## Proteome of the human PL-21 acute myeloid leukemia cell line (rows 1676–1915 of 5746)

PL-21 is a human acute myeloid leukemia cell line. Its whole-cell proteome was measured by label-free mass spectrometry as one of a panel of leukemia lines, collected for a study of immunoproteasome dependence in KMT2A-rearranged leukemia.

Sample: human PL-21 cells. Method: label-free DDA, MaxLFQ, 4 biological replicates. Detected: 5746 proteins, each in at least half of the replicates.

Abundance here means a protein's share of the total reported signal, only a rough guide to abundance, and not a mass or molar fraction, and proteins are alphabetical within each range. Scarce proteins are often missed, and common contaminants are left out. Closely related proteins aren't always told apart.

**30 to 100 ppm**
  AASDHPPT (L-aminoadipate-semialdehyde dehydrogenase-phosphopantetheinyl transferase) [Q9NRN7]
  ABCD3 (ATP-binding cassette sub-family D member 3) [P28288]
  ACAA1 (3-ketoacyl-CoA thiolase, peroxisomal) [P09110]
  ACTR1A (Alpha-centractin) [P61163]
  ACTR1B (Beta-centractin) [P42025]
  ADISSP (Adipose-secreted signaling protein) [Q9GZN8]
  AGL (Glycogen debranching enzyme) [P35573]
  AHCYL1 (S-adenosylhomocysteine hydrolase-like protein 1) [O43865]
  AKAP8 (A-kinase anchor protein 8) [O43823]
  ARHGEF7 (Rho guanine nucleotide exchange factor 7) [Q14155]
  ARID3A (AT-rich interactive domain-containing protein 3A) [Q99856]
  ARMC6 (Armadillo repeat-containing protein 6) [Q6NXE6]
  ARPC5L (Actin-related protein 2/3 complex subunit 5-like protein) [Q9BPX5]
  ASF1B (Histone chaperone ASF1B) [Q9NVP2]
  ASH2L (Set1/Ash2 histone methyltransferase complex subunit ASH2) [Q9UBL3]
  ATL2 (Atlastin-2) [Q8NHH9]
  ATP5MK (ATP synthase F(0) complex subunit k, mitochondrial) [Q96IX5]
  ATP6V0D1 (V-type proton ATPase subunit d 1) [P61421]
  AZU1 (Azurocidin) [P20160]
  BST1 (ADP-ribosyl cyclase/cyclic ADP-ribose hydrolase 2) [Q10588]
  C9orf78 (Splicing factor C9orf78) [Q9NZ63]
  CARM1 (Histone-arginine methyltransferase CARM1) [Q86X55]
  CASP3 (Caspase-3) [P42574]
  CBX1 (Chromobox protein homolog 1) [P83916]
  CCDC12 (Coiled-coil domain-containing protein 12) [Q8WUD4]
  CD44 (CD44 antigen) [P16070]
  CDC73 (Parafibromin) [Q6P1J9]
  CHCHD2/CHCHD2P9 (Coiled-coil-helix-coiled-coil-helix domain-containing protein 2) [Q9Y6H1]
  CIAO1 (Probable cytosolic iron-sulfur protein assembly protein CIAO1) [O76071]
  CISD2 (CDGSH iron-sulfur domain-containing protein 2) [Q8N5K1]
  CKAP2 (Cytoskeleton-associated protein 2) [Q8WWK9]
  CNP (2',3'-cyclic-nucleotide 3'-phosphodiesterase) [P09543]
  COMMD9 (COMM domain-containing protein 9) [Q9P000]
  COPS5 (COP9 signalosome complex subunit 5) [Q92905]
  CPNE2 (Copine-2) [Q96FN4]
  CPSF3 (Cleavage and polyadenylation specificity factor subunit 3) [Q9UKF6]
  CPT2 (Carnitine O-palmitoyltransferase 2, mitochondrial) [P23786]
  CSTF1 (Cleavage stimulation factor subunit 1) [Q05048]
  CTNNBL1 (Beta-catenin-like protein 1) [Q8WYA6]
  CUL2 (Cullin-2) [Q13617]
  DDRGK1 (DDRGK domain-containing protein 1) [Q96HY6]
  DDX20 (Probable ATP-dependent RNA helicase DDX20) [Q9UHI6]
  DDX50 (ATP-dependent RNA helicase DDX50) [Q9BQ39]
  DDX56 (Probable ATP-dependent RNA helicase DDX56) [Q9NY93]
  DECR1 (2,4-dienoyl-CoA reductase [(3E)-enoyl-CoA-producing], mitochondrial) [Q16698]
  DHX36 (ATP-dependent DNA/RNA helicase DHX36) [Q9H2U1]
  DNAAF5 (Dynein axonemal assembly factor 5) [Q86Y56]
  DNAJC2 (DnaJ homolog subfamily C member 2) [Q99543]
  DNPH1 (5-hydroxymethyl-dUMP N-hydrolase) [O43598]
  DNTTIP2 (Deoxynucleotidyltransferase terminal-interacting protein 2) [Q5QJE6]
  DOHH (Deoxyhypusine hydroxylase) [Q9BU89]
  DOK3 (Docking protein 3) [Q7L591]
  DPP9 (Dipeptidyl peptidase 9) [Q86TI2]
  DPYSL3 (Dihydropyrimidinase-related protein 3) [Q14195]
  DSTN (Destrin) [P60981]
  DUS3L (tRNA-dihydrouridine(47) synthase [NAD(P)(+)]-like) [Q96G46]
  DYNC2H1 (Cytoplasmic dynein 2 heavy chain 1) [Q8NCM8]
  DYNLL1 (Dynein light chain 1, cytoplasmic) [P63167]
  ECHDC1 (Ethylmalonyl-CoA decarboxylase) [Q9NTX5]
  EEF1E1 (Eukaryotic translation elongation factor 1 epsilon-1) [O43324]
  EEFSEC (Selenocysteine-specific elongation factor) [P57772]
  ELP1 (Elongator complex protein 1) [O95163]
  EML4 (Echinoderm microtubule-associated protein-like 4) [Q9HC35]
  EPS15L1 (Epidermal growth factor receptor substrate 15-like 1) [Q9UBC2]
  ETV6 (Transcription factor ETV6) [P41212]
  F5H0B0
  FAF1 (FAS-associated factor 1) [Q9UNN5]
  FAM107B (Protein FAM107B) [Q9H098]
  FAM50A (Protein FAM50A) [Q14320]
  FIP1L1 (Pre-mRNA 3'-end-processing factor FIP1) [Q6UN15]
  FKBP8 (Peptidyl-prolyl cis-trans isomerase FKBP8) [Q14318]
  FLAD1 (FAD synthase) [Q8NFF5]
  FTO (Alpha-ketoglutarate-dependent dioxygenase FTO) [Q9C0B1]
  FYB1 (FYN-binding protein 1) [O15117]
  GAPVD1 (GTPase-activating protein and VPS9 domain-containing protein 1) [Q14C86]
  GBA1 (Lysosomal acid glucosylceramidase) [P04062]
  GCDH (Glutaryl-CoA dehydrogenase, mitochondrial) [Q92947]
  GIT2 (ARF GTPase-activating protein GIT2) [Q14161]
  GLYR1 (Cytokine-like nuclear factor N-PAC) [Q49A26]
  GMIP (GEM-interacting protein) [Q9P107]
  GMPPB (Mannose-1-phosphate guanylyltransferase catalytic subunit beta) [Q9Y5P6]
  GNPDA1 (Glucosamine-6-phosphate deaminase 1) [P46926]
  GPATCH4 (G patch domain-containing protein 4) [Q5T3I0]
  GRIPAP1 (GRIP1-associated protein 1) [Q4V328]
  GSDMD (Gasdermin-D) [P57764]
  GTF2F1 (General transcription factor IIF subunit 1) [P35269]
  GYS1 (Glycogen [starch] synthase, muscle) [P13807]
  HDAC2 (Histone deacetylase 2) [Q92769]
  HEBP2 (Heme-binding protein 2) [Q9Y5Z4]
  HNRNPH2 (Heterogeneous nuclear ribonucleoprotein H2) [P55795]
  HNRNPLL (Heterogeneous nuclear ribonucleoprotein L-like) [Q8WVV9]
  HOMER3 (Homer protein homolog 3) [Q9NSC5]
  IKBKB (Inhibitor of nuclear factor kappa-B kinase subunit beta) [O14920]
  IKBKG (NF-kappa-B essential modulator) [Q9Y6K9]
  ILKAP (Integrin-linked kinase-associated serine/threonine phosphatase 2C) [Q9H0C8]
  INTS13 (Integrator complex subunit 13) [Q9NVM9]
  IREB2 (Iron-responsive element-binding protein 2) [P48200]
  ITPR1 (Inositol 1,4,5-trisphosphate-gated calcium channel ITPR1) [Q14643]
  KIF4A (Chromosome-associated kinesin KIF4A) [O95239]
  LACTB2 (Endoribonuclease LACTB2) [Q53H82]
  LARS2 (Leucine--tRNA ligase, mitochondrial) [Q15031]
  LIMS1 (LIM and senescent cell antigen-like-containing domain protein 1) [P48059]
  LPCAT1 (Lysophosphatidylcholine acyltransferase 1) [Q8NF37]
  LPXN (Leupaxin) [O60711]
  LRBA (Lipopolysaccharide-responsive and beige-like anchor protein) [P50851]
  LSS (Lanosterol synthase) [P48449]
  LTN1 (E3 ubiquitin-protein ligase listerin) [O94822]
  MAP7D1 (MAP7 domain-containing protein 1) [Q3KQU3]
  MESD (LRP chaperone MESD) [Q14696]
  METTL13 (eEF1A lysine and N-terminal methyltransferase) [Q8N6R0]
  MIPEP (Mitochondrial intermediate peptidase) [Q99797]
  MIX23 (Protein MIX23) [Q4VC31]
  MLKL (Mixed lineage kinase domain-like protein) [Q8NB16]
  MOB1A (MOB kinase activator 1A) [Q9H8S9]
  MPHOSPH10 (U3 small nucleolar ribonucleoprotein protein MPP10) [O00566]
  MPP1 (55 kDa erythrocyte membrane protein) [Q00013]
  MRPS27 (Small ribosomal subunit protein mS27) [Q92552]
  MRPS5 (Small ribosomal subunit protein uS5m) [P82675]
  MRPS9 (Small ribosomal subunit protein uS9m) [P82933]
  MTOR (Serine/threonine-protein kinase mTOR) [P42345]
  MTX2 (Metaxin-2) [O75431]
  MYDGF (Myeloid-derived growth factor) [Q969H8]
  NDRG3 (Protein NDRG3) [Q9UGV2]
  NDUFA5 (NADH dehydrogenase [ubiquinone] 1 alpha subcomplex subunit 5) [Q16718]
  NDUFB11 (NADH dehydrogenase [ubiquinone] 1 beta subcomplex subunit 11, mitochondrial) [Q9NX14]
  NEK9 (Serine/threonine-protein kinase Nek9) [Q8TD19]
  NFS1 (Cysteine desulfurase) [Q9Y697]
  NHP2 (H/ACA ribonucleoprotein complex subunit 2) [Q9NX24]
  NIBAN1 (Protein Niban 1) [Q9BZQ8]
  NIPSNAP2 (Protein NipSnap homolog 2) [O75323]
  NLN (Neurolysin, mitochondrial) [Q9BYT8]
  NOC3L (Nucleolar complex protein 3 homolog) [Q8WTT2]
  NOC4L (Nucleolar complex protein 4 homolog) [Q9BVI4]
  NSUN5 (28S rRNA (cytosine-C(5))-methyltransferase) [Q96P11]
  NT5C2 (Cytosolic purine 5'-nucleotidase) [P49902]
  NTPCR (Cancer-related nucleoside-triphosphatase) [Q9BSD7]
  NUBP2 (Cytosolic Fe-S cluster assembly factor NUBP2) [Q9Y5Y2]
  NUFIP2 (FMR1-interacting protein NUFIP2) [Q7Z417]
  NUP85 (Nuclear pore complex protein Nup85) [Q9BW27]
  OAT (Ornithine aminotransferase, mitochondrial) [P04181]
  OSBPL8 (Oxysterol-binding protein-related protein 8) [Q9BZF1]
  P3H1 (Prolyl 3-hydroxylase 1) [Q32P28]
  PAIP1 (Polyadenylate-binding protein-interacting protein 1) [Q9H074]
  PELP1 (Proline-, glutamic acid- and leucine-rich protein 1) [Q8IZL8]
  PEX19/DCAF8 (Peroxisomal biogenesis factor 19) [P40855]
  PGM3 (Phosphoacetylglucosamine mutase) [O95394]
  PICALM (Phosphatidylinositol-binding clathrin assembly protein) [Q13492]
  PIK3CD (Phosphatidylinositol 4,5-bisphosphate 3-kinase catalytic subunit delta isoform) [O00329]
  PIK3R1 (Phosphatidylinositol 3-kinase regulatory subunit alpha) [P27986]
  PLOD1 (Procollagen-lysine,2-oxoglutarate 5-dioxygenase 1) [Q02809]
  PLOD3 (Multifunctional procollagen lysine hydroxylase and glycosyltransferase LH3) [O60568]
  PLXNB2 (Plexin-B2) [O15031]
  PML (Protein PML) [P29590]
  POFUT1 (GDP-fucose protein O-fucosyltransferase 1) [Q9H488]
  POLR1C (DNA-directed RNA polymerases I and III subunit RPAC1) [O15160]
  POLR2C (DNA-directed RNA polymerase II subunit RPB3) [P19387]
  POLR2E (DNA-directed RNA polymerases I, II, and III subunit RPABC1) [P19388]
  POLR2H (DNA-directed RNA polymerases I, II, and III subunit RPABC3) [P52434]
  PPIE (Peptidyl-prolyl cis-trans isomerase E) [Q9UNP9]
  PPIH (Peptidyl-prolyl cis-trans isomerase H) [O43447]
  PPP1R7 (Protein phosphatase 1 regulatory subunit 7) [Q15435]
  PPP1R8 (Nuclear inhibitor of protein phosphatase 1) [Q12972]
  PRAM1 (PML-RARA-regulated adapter molecule 1) [Q96QH2]
  PRRC2A (Protein PRRC2A) [P48634]
  PSMB9 (Proteasome subunit beta type-9) [P28065]
  PSME4 (Proteasome activator complex subunit 4) [Q14997]
  PSTPIP2 (Proline-serine-threonine phosphatase-interacting protein 2) [Q9H939]
  PUM3 (Pumilio homolog 3) [Q15397]
  PYCR1 (Pyrroline-5-carboxylate reductase 1, mitochondrial) [P32322]
  PYCR2 (Pyrroline-5-carboxylate reductase 2) [Q96C36]
  RAB35 (Ras-related protein Rab-35) [Q15286]
  RAB44 (Ras-related protein Rab-44) [Q7Z6P3]
  RANBP3 (Ran-binding protein 3) [Q9H6Z4]
  RASSF2 (Ras association domain-containing protein 2) [P50749]
  RBM15 (RNA-binding protein 15) [Q96T37]
  RBM17 (Splicing factor 45) [Q96I25]
  REPS1 (RalBP1-associated Eps domain-containing protein 1) [Q96D71]
  RHEB (GTP-binding protein Rheb) [Q15382]
  RNASET2 (Ribonuclease T2) [O00584]
  RNF213 (E3 ubiquitin-protein ligase RNF213) [Q63HN8]
  ROCK2 (Rho-associated protein kinase 2) [O75116]
  RPL37A (Ribosomal protein L37a) [M0R2L6]
  RPRD2 (Regulation of nuclear pre-mRNA domain-containing protein 2) [Q5VT52]
  RPS10 (Small ribosomal subunit protein eS10) [P46783]
  RTF1 (RNA polymerase-associated protein RTF1 homolog) [Q92541]
  RTF2 (Replication termination factor 2) [Q9BY42]
  RTN1 (Reticulon-1) [Q16799]
  SATB1 (DNA-binding protein SATB1) [Q01826]
  SCAF8 (SR-related and CTD-associated factor 8) [Q9UPN6]
  SCAMP2 (Secretory carrier-associated membrane protein 2) [O15127]
  SCRIB (Protein scribble homolog) [Q14160]
  SDCBP (Syntenin-1) [O00560]
  SDHB (Succinate dehydrogenase [ubiquinone] iron-sulfur subunit, mitochondrial) [P21912]
  SEC16A (Protein transport protein Sec16A) [O15027]
  SEC61B (Protein transport protein Sec61 subunit beta) [P60468]
  SERF2 (Small EDRK-rich factor 2) [P84101]
  SFXN1 (Sideroflexin-1) [Q9H9B4]
  SLC4A1AP (Kanadaptin) [Q9BWU0]
  SPART (Spartin) [Q8N0X7]
  SQSTM1 (Sequestosome-1) [Q13501]
  SRSF5 (Serine/arginine-rich splicing factor 5) [Q13243]
  STRN (Striatin) [O43815]
  STX7 (Syntaxin-7) [O15400]
  SUN2 (SUN domain-containing protein 2) [Q9UH99]
  SURF4 (Surfeit locus protein 4) [O15260]
  TAOK3 (Serine/threonine-protein kinase TAO3) [Q9H2K8]
  TAPBP (Tapasin) [O15533]
  TARS2 (Threonine--tRNA ligase, mitochondrial) [Q9BW92]
  TBCD (Tubulin-specific chaperone D) [Q9BTW9]
  TELO2 (Telomere length regulation protein TEL2 homolog) [Q9Y4R8]
  TGOLN2 (Trans-Golgi network integral membrane protein 2) [O43493]
  THOC1 (THO complex subunit 1) [Q96FV9]
  THOC5 (THO complex subunit 5) [Q13769]
  TIMM8B (Mitochondrial import inner membrane translocase subunit Tim8 B) [Q9Y5J9]
  TMED5 (Transmembrane emp24 domain-containing protein 5) [Q9Y3A6]
  TMX3 (Protein disulfide-isomerase TMX3) [Q96JJ7]
  TRIR (Telomerase RNA component interacting RNase) [Q9BQ61]
  TRRAP (Transformation/transcription domain-associated protein) [Q9Y4A5]
  TSR1 (Pre-rRNA-processing protein TSR1 homolog) [Q2NL82]
  TST (Thiosulfate sulfurtransferase) [Q16762]
  TUBG1/TUBG2 (Tubulin gamma-1 chain) [P23258]
  TUBGCP3 (Gamma-tubulin complex component 3) [Q96CW5]
  UBA5 (Ubiquitin-like modifier-activating enzyme 5) [Q9GZZ9]
  UBQLN1 (Ubiquilin-1) [Q9UMX0]
  UBR7 (Putative E3 ubiquitin-protein ligase UBR7) [Q8N806]
  UGDH (UDP-glucose 6-dehydrogenase) [O60701]
  UQCRB (Cytochrome b-c1 complex subunit 7) [P14927]
  UQCRQ (Cytochrome b-c1 complex subunit 8) [O14949]
  UTP20 (Small subunit processome component 20 homolog) [O75691]
  VAPB (Vesicle-associated membrane protein-associated protein B/C) [O95292]
  VCPIP1 (Deubiquitinating protein VCPIP1) [Q96JH7]
  VPS25 (Vacuolar protein-sorting-associated protein 25) [Q9BRG1]
  WAS (Actin nucleation-promoting factor WAS) [P42768]
  WDFY1 (WD repeat and FYVE domain-containing protein 1) [Q8IWB7]
  WDR3 (WD repeat-containing protein 3) [Q9UNX4]
  YARS2 (Tyrosine--tRNA ligase, mitochondrial) [Q9Y2Z4]
  ZC3H11A (Zinc finger CCCH domain-containing protein 11A) [O75152]
  ZC3H18 (Zinc finger CCCH domain-containing protein 18) [Q86VM9]
  ZEB2 (Zinc finger E-box-binding homeobox 2) [O60315]
  ZW10 (Centromere/kinetochore protein zw10 homolog) [O43264]